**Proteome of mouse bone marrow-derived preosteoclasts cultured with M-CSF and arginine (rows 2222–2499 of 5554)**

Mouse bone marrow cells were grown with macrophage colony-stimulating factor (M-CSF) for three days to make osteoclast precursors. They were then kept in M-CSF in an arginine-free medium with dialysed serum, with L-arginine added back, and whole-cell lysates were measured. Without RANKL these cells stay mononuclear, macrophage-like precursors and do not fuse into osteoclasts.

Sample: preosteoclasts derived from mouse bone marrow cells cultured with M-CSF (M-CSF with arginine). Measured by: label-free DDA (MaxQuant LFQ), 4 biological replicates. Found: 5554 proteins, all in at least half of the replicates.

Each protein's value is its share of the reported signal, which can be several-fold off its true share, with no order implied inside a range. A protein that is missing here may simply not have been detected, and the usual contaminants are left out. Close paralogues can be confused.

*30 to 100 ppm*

| gene | protein name |
| --- | --- |
| Abcf1 | ATP-binding cassette sub-family F member 1 |
| Abraxas2 | BRISC complex subunit Abraxas 2 |
| Acot13 | Acyl-coenzyme A thioesterase 13 |
| Acox1 | Peroxisomal acyl-coenzyme A oxidase 1 |
| Acp6 | Lysophosphatidic acid phosphatase type 6 |
| Adam10 | Disintegrin and metalloproteinase domain-containing protein 10 |
| Adar | Double-stranded RNA-specific adenosine deaminase |
| Ado | 2-aminoethanethiol dioxygenase |
| Adrm1 | Proteasomal ubiquitin receptor ADRM1 |
| Aga | N(4)-(beta-N-acetylglucosaminyl)-L-asparaginase |
| Akr7a2 | Aflatoxin B1 aldehyde reductase member 2 |
| Alad | Delta-aminolevulinic acid dehydratase |
| Aldoc | Fructose-bisphosphate aldolase C |
| Arid1b | AT-rich interactive domain-containing protein 1B |
| Armc10 | Armadillo repeat-containing protein 10 |
| Armc8 | Armadillo repeat-containing protein 8 |
| Asns | Asparagine synthetase [glutamine-hydrolyzing] |
| Asrgl1 | Isoaspartyl peptidase/L-asparaginase |
| Atad1 | Outer mitochondrial transmembrane helix translocase |
| Atp2b3 | Calcium-transporting ATPase |
| Atp6v1g1 | V-type proton ATPase subunit G 1 |
| Brd4 | Bromodomain-containing protein 4 |
| Btf3 | Transcription factor BTF3 |
| Camk2g | Calcium/calmodulin-dependent protein kinase type II subunit gamma |
| Card9 | Caspase recruitment domain-containing protein 9 |
| Cbx5 | Chromobox protein homolog 5 |
| Cd47 | Leukocyte surface antigen CD47 |
| Cd84 | SLAM family member 5 |
| Cdc16 | Cell division cycle protein 16 homolog |
| Cdipt | CDP-diacylglycerol--inositol 3-phosphatidyltransferase |
| Cdk5rap3 | CDK5 regulatory subunit-associated protein 3 |
| Cds2 | Phosphatidate cytidylyltransferase 2 |
| Cept1 | Choline/ethanolaminephosphotransferase 1 |
| Chdh | Choline dehydrogenase, mitochondrial |
| Chkb | Choline/ethanolamine kinase |
| Chmp1a | Charged multivesicular body protein 1a |
| Chmp3 | Charged multivesicular body protein 3 |
| Clcc1 | Chloride channel CLIC-like protein 1 |
| Clpp | ATP-dependent Clp protease proteolytic subunit, mitochondrial |
| Cnot9 | CCR4-NOT transcription complex subunit 9 |
| Cnpy3 | Protein canopy homolog 3 |
| Cog7 | Conserved oligomeric Golgi complex subunit 7 |
| Commd4 | COMM domain-containing protein 4 |
| Commd5 | COMM domain-containing protein 5 |
| Commd8 | COMM domain-containing protein 8 |
| Cox7c | Cytochrome c oxidase subunit 7C, mitochondrial |
| Cpox | Oxygen-dependent coproporphyrinogen-III oxidase, mitochondrial |
| Cpsf2 | Cleavage and polyadenylation specificity factor subunit 2 |
| Cr1l | Complement component receptor 1-like protein |
| Ctr9 | RNA polymerase-associated protein CTR9 homolog |
| Cul4a | Cullin-4A |
| Dcaf8 | DDB1- and CUL4-associated factor 8 |
| Dck | Deoxycytidine kinase |
| Dctn3 | Dynactin subunit 3 |
| Dctn4 | Dynactin subunit 4 |
| Dcun1d1 | DCN1-like protein 1 |
| Dennd4b | DENN domain-containing protein 4B |
| Dhrs4 | Dehydrogenase/reductase SDR family member 4 |
| Dhx30 | ATP-dependent RNA helicase DHX30 |
| Dis3l2 | DIS3-like exonuclease 2 |
| Dmxl1 | DmX-like protein 1 |
| Dnmt3a | DNA (cytosine-5)-methyltransferase 3A |
| Dok3 | Docking protein 3 |
| Dop1b | Protein DOP1B |
| Dync1li2 | Cytoplasmic dynein 1 light intermediate chain 2 |
| Edf1 | Endothelial differentiation-related factor 1 |
| Eef1e1 | Eukaryotic translation elongation factor 1 epsilon-1 |
| Eif2b2 | Translation initiation factor eIF2B subunit beta |
| Eif2b3 | Translation initiation factor eIF2B subunit gamma |
| Eif2b4 | Translation initiation factor eIF2B subunit delta |
| Eif2b5 | Translation initiation factor eIF2B subunit epsilon |
| Elovl1 | Very long chain fatty acid elongase 1 |
| Engase | Cytosolic endo-beta-N-acetylglucosaminidase |
| Ermp1 | Endoplasmic reticulum metallopeptidase 1 |
| Esyt2 | Extended synaptotagmin-2 |
| Exoc3 | Exocyst complex component 3 |
| Exoc6 | Exocyst complex component 6 |
| Faf2 | FAS-associated factor 2 |
| Fam107b | Protein FAM107B |
| Fau | Ubiquitin-like FUBI-ribosomal protein eS30 fusion protein |
| Fbxo22 | F-box only protein 22 |
| Fcgrt | IgG receptor FcRn large subunit p51 |
| Fdxr | NADPH:adrenodoxin oxidoreductase, mitochondrial |
| Fgd3 | FYVE, RhoGEF and PH domain-containing protein 3 |
| Fgd4 | FYVE, RhoGEF and PH domain-containing protein 4 |
| Fkbp5 | Peptidyl-prolyl cis-trans isomerase FKBP5 |
| Fn1 | Fibronectin |
| Fnbp1l | Formin-binding protein 1-like |
| Fndc3a | Fibronectin type-III domain-containing protein 3A |
| Folr2 | Folate receptor beta |
| FRRS1 | Ferric-chelate reductase 1 |
| Fryl | FRY like transcription coactivator |
| Gbp3 | Guanylate-binding protein 3 |
| Gbp7 | Guanylate-binding protein 7 |
| Gemin5 | Gem-associated protein 5 |
| Gga3 | ADP-ribosylation factor-binding protein GGA3 |
| Gpd1 | Glycerol-3-phosphate dehydrogenase [NAD(+)], cytoplasmic |
| Gphn | Gephyrin |
| Gtf2f2 | General transcription factor IIF subunit 2 |
| Hdhd2 | Haloacid dehalogenase-like hydrolase domain-containing protein 2 |
| Heatr1 | HEAT repeat-containing protein 1 |
| Helz2 | 3'-5' exoribonuclease HELZ2 |
| Hmga1 | High mobility group protein HMG-I/HMG-Y |
| Hmgb3 | High mobility group protein B3 |
| Hmgn5 | High mobility group nucleosome-binding domain-containing protein 5 |
| Hook3 | Protein Hook homolog 3 |
| Hpgd | 15-hydroxyprostaglandin dehydrogenase [NAD(+)] |
| Hsd17b8 | (3R)-3-hydroxyacyl-CoA dehydrogenase |
| Hspa4l | Heat shock 70 kDa protein 4L |
| Hspbp1 | Hsp70-binding protein 1 |
| Htra2 | Serine protease HTRA2, mitochondrial |
| Ier3ip1 | Immediate early response 3-interacting protein 1 |
| Ilvbl | 2-hydroxyacyl-CoA lyase 2 |
| Ints6 | Integrator complex subunit 6 |
| Itga4 | Integrin alpha-4 |
| Itgb3 | Integrin beta-3 |
| Itgb6 | Integrin beta-6 |
| Itm2b | Integral membrane protein 2B |
| Itpa | Inosine triphosphate pyrophosphatase |
| Itpr2 | Inositol 1,4,5-trisphosphate-gated calcium channel ITPR2 |
| Kctd12b | Potassium channel tetramerisation domain containing 12b |
| Kif3a | Kinesin-like protein KIF3A |
| Kpna1 | Importin subunit alpha-5 |
| Kpna6 | Importin subunit alpha-7 |
| Lancl1 | Glutathione S-transferase LANCL1 |
| Lancl2 | LanC-like protein 2 |
| Larp1 | La-related protein 1 |
| Lcp2 | Lymphocyte cytosolic protein 2 |
| Lima1 | LIM domain and actin-binding protein 1 |
| Lrch3 | DISP complex protein LRCH3 |
| Lrrc40 | Leucine-rich repeat-containing protein 40 |
| Lrrfip1 | Leucine-rich repeat flightless-interacting protein 1 |
| Lsm3 | U6 snRNA-associated Sm-like protein LSm3 |
| Lss | Lanosterol synthase |
| Luc7l3 | Luc7-like protein 3 |
| Ly86 | Lymphocyte antigen 86 |
| Mad2l1 | Mitotic spindle assembly checkpoint protein MAD2A |
| Map2k3 | Dual specificity mitogen-activated protein kinase kinase 3 |
| Mapkapk3 | MAP kinase-activated protein kinase 3 |
| Mcu | Calcium uniporter protein, mitochondrial |
| Mdn1 | Midasin |
| Metap1 | Methionine aminopeptidase 1 |
| Mia3 | Transport and Golgi organization protein 1 homolog |
| Mocos | Molybdenum cofactor sulfurase |
| Mov10 | Putative helicase MOV-10 |
| Mpi | Mannose-6-phosphate isomerase |
| Mrpl11 | Large ribosomal subunit protein uL11m |
| Mrps22 | Small ribosomal subunit protein mS22 |
| Msh2 | DNA mismatch repair protein Msh2 |
| Msh6 | DNA mismatch repair protein Msh6 |
| Mtch1 | Mitochondrial carrier homolog 1 |
| Mtm1 | Myotubularin |
| Mtx1 | Metaxin-1 |
| Mycbp2 | E3 ubiquitin-protein ligase MYCBP2 |
| Nat10 | RNA cytidine acetyltransferase |
| Nat2 | Arylamine N-acetyltransferase 2 |
| Ndufv3 | NADH:ubiquinone oxidoreductase core subunit V3 |
| Nedd8 | Ubiquitin-like protein NEDD8 |
| Nelfcd | Negative elongation factor D |
| Nhlrc3 | NHL repeat-containing protein 3 |
| Nme4 | Nucleoside diphosphate kinase, mitochondrial |
| Nop2 | 28S rRNA (cytosine-C(5))-methyltransferase |
| Nptn | Neuroplastin |
| Nup214 | Nuclear pore complex protein Nup214 |
| Nup62 | Nuclear pore glycoprotein p62 |
| Ophn1 | Oligophrenin-1 |
| Osbpl1a | Oxysterol-binding protein-related protein 1 |
| Osgep | tRNA N6-adenosine threonylcarbamoyltransferase |
| Otulinl | Inactive ubiquitin thioesterase OTULINL |
| Pabpc4 | Polyadenylate-binding protein |
| Pabpn1 | Polyadenylate-binding protein 2 |
| Pacs1 | Phosphofurin acidic cluster sorting protein 1 |
| Paip1 | Polyadenylate-binding protein-interacting protein 1 |
| Papola | Poly(A) polymerase alpha |
| Parp3 | Protein mono-ADP-ribosyltransferase PARP3 |
| Parp4 | Protein mono-ADP-ribosyltransferase PARP4 |
| Pbdc1 | Protein PBDC1 |
| Pbrm1 | Protein polybromo-1 |
| Pdcd4 | Programmed cell death protein 4 |
| Pdcl3 | Phosducin-like protein 3 |
| Pde12 | 2',5'-phosphodiesterase 12 |
| Pdk3 | [Pyruvate dehydrogenase (acetyl-transferring)] kinase isozyme 3, mitochondrial |
| Pdxdc1 | Pyridoxal-dependent decarboxylase domain-containing protein 1 |
| Pelp1 | Proline-, glutamic acid- and leucine-rich protein 1 |
| Phf5a | PHD finger-like domain-containing protein 5A |
| Pik3c3 | Phosphatidylinositol 3-kinase catalytic subunit type 3 |
| Pin1 | Peptidyl-prolyl cis-trans isomerase NIMA-interacting 1 |
| Pip4k2a | Phosphatidylinositol 5-phosphate 4-kinase type-2 alpha |
| Pirb | Paired immunoglobulin-like receptor B |
| Polr2e | DNA-directed RNA polymerases I, II, and III subunit RPABC1 |
| Pon2 | Serum paraoxonase/arylesterase 2 |
| Ppbp | Chemokine subfamily B Cys-X-Cys |
| Ppm1a | Protein phosphatase 1A |
| Ppm1h | Protein phosphatase 1H |
| Ppox | Protoporphyrinogen oxidase |
| Ppp2r1b | Serine/threonine-protein phosphatase 2A 65 kDa regulatory subunit A beta isoform |
| Ppp3r1 | Calcineurin subunit B type 1 |
| Ppp4c | Serine/threonine-protein phosphatase 4 catalytic subunit |
| Ppt2 | Lysosomal thioesterase PPT2 |
| Prp4k | Serine/threonine-protein kinase PRP4 homolog |
| Prpf38b | Pre-mRNA-splicing factor 38B |
| Prune1 | Exopolyphosphatase PRUNE1 |
| Psph | Phosphoserine phosphatase |
| Ptcd3 | Small ribosomal subunit protein mS39 |
| Ptp4a2 | Protein tyrosine phosphatase type IVA 2 |
| Ptpn7 | Tyrosine-protein phosphatase non-receptor type 7 |
| Ptpre | Receptor-type tyrosine-protein phosphatase epsilon |
| Pum3 | Pumilio homolog 3 |
| Rab27a | Ras-related protein Rab-27A |
| Rab9a | Ras-related protein Rab-9A |
| Rabgap1 | Rab GTPase-activating protein 1 |
| Rabgef1 | Rab5 GDP/GTP exchange factor |
| Rad50 | DNA repair protein RAD50 |
| Rala | Ras-related protein Ral-A |
| Ranbp10 | Ran-binding protein 10 |
| Rassf4 | Ras association domain-containing protein 4 |
| Rbm12 | RNA-binding protein 12 |
| Rel | Proto-oncogene c-Rel |
| Rfc3 | Replication factor C subunit 3 |
| Rfc5 | Replication factor C subunit 5 |
| Rheb | GTP-binding protein Rheb |
| Rhot1 | Mitochondrial Rho GTPase 1 |
| Rnaset2 | Ribonuclease T2 |
| Rpa2 | Replication protein A 32 kDa subunit |
| Rprd1b | Regulation of nuclear pre-mRNA domain-containing protein 1B |
| Rras | Ras-related protein R-Ras |
| Scamp2 | Secretory carrier-associated membrane protein 2 |
| Sdcbp | Syntenin-1 |
| Sec24a | Protein transport protein Sec24A |
| Serpinb9 | Leukocyte elastase inhibitor |
| Sf3a2 | Splicing factor 3A subunit 2 |
| Sgpp1 | Sphingosine-1-phosphate phosphatase 1 |
| Shtn1 | Shootin-1 |
| Skic3 | Superkiller complex protein 3 |
| Skic8 | Superkiller complex protein 8 |
| Slc7a8 | Large neutral amino acids transporter small subunit 2 |
| Smap2 | Stromal membrane-associated protein 2 |
| Smarcc1 | SWI/SNF complex subunit SMARCC1 |
| Smg1 | Serine/threonine-protein kinase SMG1 |
| Snx18 | Sorting nexin-18 |
| Sptlc1 | Serine palmitoyltransferase 1 |
| Srsf9 | Serine/arginine-rich splicing factor 9 |
| Srxn1 | Sulfiredoxin-1 |
| Stx8 | Syntaxin-8 |
| Syap1 | Synapse-associated protein 1 |
| Tacc1 | Transforming acidic coiled-coil-containing protein 1 |
| Tbc1d17 | TBC1 domain family member 17 |
| Tbce | Tubulin-specific chaperone E |
| Tbck | TBC domain-containing protein kinase-like protein |
| Tbl2 | Transducin beta-like protein 2 |
| Tbrg4 | FAST kinase domain-containing protein 4 |
| Tfip11 | Tuftelin-interacting protein 11 |
| Tgtp1 | T-cell-specific guanine nucleotide triphosphate-binding protein 1 |
| Thumpd3 | tRNA (guanine(6)-N(2))-methyltransferase THUMP3 |
| Thyn1 | Thymocyte nuclear protein 1 |
| Tmed3 | Transmembrane emp24 domain-containing protein 3 |
| Tmem14c | Transmembrane protein 14C |
| Tmem256 | Transmembrane protein 256 |
| Tollip | Toll-interacting protein |
| Tomm70 | Mitochondrial import receptor subunit TOM70 |
| Trip11 | Thyroid hormone receptor interactor 11 |
| Trmt112 | Multifunctional methyltransferase subunit TRM112-like protein |
| Txndc12 | Thioredoxin domain-containing protein 12 |
| Ube2l6 | Ubiquitin/ISG15-conjugating enzyme E2 L6 |
| Ubxn1 | UBX domain-containing protein 1 |
| Ufd1 | Ubiquitin recognition factor in ER-associated degradation protein 1 |
| Uqcr10 | Cytochrome b-c1 complex subunit 9 |
| Uqcrh | Cytochrome b-c1 complex subunit 6, mitochondrial |
| Usp25 | Ubiquitin carboxyl-terminal hydrolase 25 |
| Vsir | V-type immunoglobulin domain-containing suppressor of T-cell activation |
| Wdfy2 | WD repeat and FYVE domain-containing protein 2 |
| Wdr37 | WD repeat-containing protein 37 |
| Wdr43 | WD repeat-containing protein 43 |
| Wdr7 | WD repeat-containing protein 7 |
| Wipf1 | WAS/WASL-interacting protein family member 1 |
| Xrn1 | 5'-3' exoribonuclease 1 |
| Zpr1 | Zinc finger protein ZPR1 |
| Zyx | Zyxin |